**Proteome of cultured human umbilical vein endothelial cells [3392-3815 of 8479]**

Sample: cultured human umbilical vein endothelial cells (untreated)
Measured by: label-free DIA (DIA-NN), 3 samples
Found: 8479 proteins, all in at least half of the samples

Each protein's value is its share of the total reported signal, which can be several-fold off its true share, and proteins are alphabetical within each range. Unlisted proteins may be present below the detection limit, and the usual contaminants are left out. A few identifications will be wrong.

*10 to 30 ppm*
ABCA3
ABHD16A
ACAP2
ACOX1
ACOX3
ACSL1
ACY1
ADAM17
ADIRF
AFAP1
AGA
AGPAT2
AKAP8
ANGPT2
ANKRD17
ANKZF1
ANO6
AP1S2
APOO
ARB2A
ARHGAP31
ARHGEF12
ARID1A
ARL2BP
ARMC1
ARR3
ARVCF
ATAD1
ATG5
ATL2
AUP1
AVEN
B3GAT3
BCL7C
BET1L
BNIP1
BORCS5
BRD3
C1orf52
CARD19
CARS2
CBL
CCDC134
CCDC86
CCDC9
CCZ1B/CCZ1
CDC123
CDC23
CENPV
CERT1
CHD3
CHMP2B
CISD1
CLASP1
CLASP2
CLCC1
CLIC2
CLN6
CLPTM1L
CMC2
CNOT10
COA6
COG1
COL3A1
COL5A2
COMMD4
CPSF4
CRELD1
CRTC1
CRYZL1
CTR9
CTSS
CUL4A
DBT
DCAF13
DCK
DCUN1D1
DCXR
DDX19B
DECR2
DEGS1
DESI1
DGLUCY
DHX38
DIPK1B
DLG1
DNMT1
DPCD
DUS3L
EIF1AY/EIF1AX
EIF4EBP1
ELP1
EMC10
EPM2AIP1
EPN2
ERC1
ERCC2
ERCC4
ERGIC3
EXOSC5
FAM114A2
FAM32A
FBN2
FDFT1
FKBP15
FLAD1
FMNL2
FMR1
FNBP1
FNTB
FRMD8
GATAD2A
GCLC
GCSH
GGCX
GIT2
GLA
GNAI1
GNL2
GOLM2
GOLPH3
GON7
GOPC
GPR107
GRK2
GSDME
GTF2A1
GTF3C1
GTF3C4
HBS1L
HDAC7
HDDC3
HEATR3
HERC1
HGH1
HS2ST1
HSPBP1
IDH3G
IKBKB
IKBKG
IMP3
INPP1
INTS11
INTS13
INTS4
IPO8
IREB2
IRF3
ITFG1
ITGB5
JAG2
JAGN1
KCTD16
KDM1A
KDM4B
KEAP1
KIF3B
KRAS
LACTB
LARP4
LARP7
LARS2
LCLAT1
LEMD3
LIG3
LIN7A/LIN7C
LIN7C
LLPH
LRRC32
LRRFIP2
LSS
LTBP2
LTBP4
LYAR
MAD1L1
MAIP1
MAN2A1
MAP2K4
MAP2K6
MCCC2
MCMBP
MEAK7
MFAP1
MKLN1
MMGT1
MOB2
MON2
MPC2
MRGBP
MRPL14
MRPL3
MRPL4
MRPL9
MRPS12
MRPS24
MRPS30
MRPS35
MRPS5
MRPS9
MSRB3
MTHFD2
MTMR2
MTMR9
MVD
MYD88
MYO1F/MYO1E
MYO5C
MYO9B
NAA20
NADSYN1
NARF
NCAPH
NCOA1
NDUFA3
NDUFAF3
NELFA
NFKBIB
NFYB
NIFK
NIPBL
NME3
NME7
NOC4L
NOLC1
NOP53
NPM3
NQO2
NRCAM
NRF1
NTAN1
NTPCR
NXT2/NXT1
OPA3
OSTM1
OXA1L
P4HA3
PAAF1
PAM16
PARP12
PCCB
PDCL3
PDE6D
PDLIM3
PELO
PGPEP1
PHAX
PHLDB1
PI4K2A
PI4KA
PIGK
PIH1D1
PIP4K2A
PIP4K2C
PLA2G4A
PLAUR
PLEKHF2
PLRG1
PLSCR1
PLXNB2
PNKP
PNO1
PNPLA6
POGZ
POLR1A
POLR2M
POLR3E
PPCS
PPHLN1
PPIG
PPIL3
PPIL4
PPM1A
PPP1R10
PPP1R13B
PPP1R13L
PPP1R9B
PPP2R5A
PPP4R2
PPP6R2
PRKCH
PRPS1
PRPSAP1
PRPSAP2
PRXL2B
PTBP3
PTDSS1
PXMP2
PYCR2
RAB11FIP5
RAB34
RAB9A
RABAC1
RABL3
RAMAC
RB1
RBBP5
RBM12B
RBM27
REPS1
RFC2
RFC4
RFT1
RGL2
RHOJ
RIPK2
RMDN1
RNF2
RPIA
RPL26L1
RPP38
RPRD1A
RPS6KB1
RRP8
SARS2
SCAF4
SCAF8
SCO1
SCYL2
SDF2
SDHC
SELENOS
SEMA6B
SERPINB2
SHFL
SHROOM2
SLC25A12
SLC25A20
SLC25A4
SLC27A4
SLC31A1
SLC33A1
SLC35F6
SLC43A3
SLFN11
SMAD4
SMCHD1
SMYD3
SNX18
SPAG7
SRR
SRRM1
SSH1
ST6GALNAC3
STAT5B
STIM1
STK11IP
STON1
STRADA
STRN3
STX6
SUN1
SUPT6H
SUPV3L1
SURF6
SYAP1
SYNJ2
TACO1
TAF2
TAP1
TBCEL
TCF4
TGFBR2
THOC5
TIMM10
TIMM23
TMCC3
TMEM192
TMEM65
TMX2
TOM1L2
TOR4A
TP53I11
TRADD
TRAK1
TRIM21
TRIM47
TRIP4
TRMT5
TRNT1
TSC2
TSPAN14
TTC28
TTI1
TUBGCP6
TXNL4A
TYMS
UACA
UBA5
UBAP1
UBE2O
UBE2Q1
UBE3A
UBE4B
UBL4A
UBTD1
UHRF1
UPP1
URB1
USP15
UTP18
VAMP8
VPS36
VPS39
VPS45
VPS53
VPS8
WDR3
WDR44
WDR70
WIPF1
WRNIP1
XPO4
XRCC4
YEATS2
YIPF4
YTHDC1
YTHDF1
YY2/YY1
ZC3H7B
ZC3HC1
ZCCHC8
ZDHHC13
ZFYVE1
ZNF346